== Regulatory protein PHO2 (PHO2) in Saccharomyces cerevisiae [P07269] ==

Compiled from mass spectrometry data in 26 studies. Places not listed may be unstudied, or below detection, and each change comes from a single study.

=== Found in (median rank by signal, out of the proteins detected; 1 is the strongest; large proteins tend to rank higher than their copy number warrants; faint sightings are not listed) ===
- cultured cells [no. 2200 of 3900 (25 studies, middle half 1700 to 2400)]

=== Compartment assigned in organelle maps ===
- nucleus [yeast cells]

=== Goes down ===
- pho81 deletion vs wild type, both under phosphate starvation, in Saccharomyces cerevisiae W303-derived yeast cells: 1.5x (n=3)
- atg13 deletion vs wild type, both under nitrogen starvation, in Saccharomyces cerevisiae W303-derived yeast cells: 1.5x (n=3)
- atg13 pho81 double deletion vs wild type, both under nitrogen starvation, in Saccharomyces cerevisiae W303-derived yeast cells: 1.8x (n=3)